== Late embryogenesis abundant protein-related / LEA protein-like protein (At3g19430), Arabidopsis thaliana ==

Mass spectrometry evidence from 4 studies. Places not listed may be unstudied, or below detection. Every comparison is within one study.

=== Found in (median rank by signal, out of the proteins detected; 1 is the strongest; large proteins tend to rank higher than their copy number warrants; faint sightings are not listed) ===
* root  rank 3600 of 7100 (2 studies, 3100 to 4100)
* seedling  rank 4300 of 6100 (1 study)

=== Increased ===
* nitrogen starvation vs control with nitrogen [Arabidopsis thaliana Col-0 plants]: 1.8× (n=4)

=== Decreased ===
* carbon starvation vs control with carbon, in atg5 knockout [Arabidopsis thaliana plants]: 30× (n=4)
* carbon starvation vs control with carbon, in atg7 knockout [Arabidopsis thaliana plants]: 35× (n=4)